**Macaca fascicularis CRYAB – Alpha-crystallin B chain**

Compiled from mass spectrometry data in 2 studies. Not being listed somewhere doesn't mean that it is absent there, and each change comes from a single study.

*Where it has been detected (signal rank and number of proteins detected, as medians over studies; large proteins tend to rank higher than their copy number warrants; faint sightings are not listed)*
spinal cord; rank 56 of 5200 (1 study)
cerebral cortex; rank 120 of 5300 (1 study)

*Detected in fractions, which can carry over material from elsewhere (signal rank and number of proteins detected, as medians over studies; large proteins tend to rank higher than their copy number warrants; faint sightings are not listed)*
cerebral cortex, synaptosomes; rank 170 of 7900 (1 study)